## Toxoplasma gondii SAG-related sequence SRS17B (TGGT1_319350)

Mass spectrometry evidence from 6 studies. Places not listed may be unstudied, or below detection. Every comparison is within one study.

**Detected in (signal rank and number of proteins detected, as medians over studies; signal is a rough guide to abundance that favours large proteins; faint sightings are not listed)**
• tachyzoites | rank 560 of 4400 (3 studies, 440 to 870)
• cultured cells | rank 970 of 2600 (1 study)

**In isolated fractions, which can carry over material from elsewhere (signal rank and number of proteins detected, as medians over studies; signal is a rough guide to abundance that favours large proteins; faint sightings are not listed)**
• tachyzoites, ectosomes | rank 23 of 230 (1 study)
• tachyzoites, exosomes | rank 45 of 320 (1 study)

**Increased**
• cultured human cells; Toxoplasma gondii infection vs uninfected: quantified only in infected (n=6)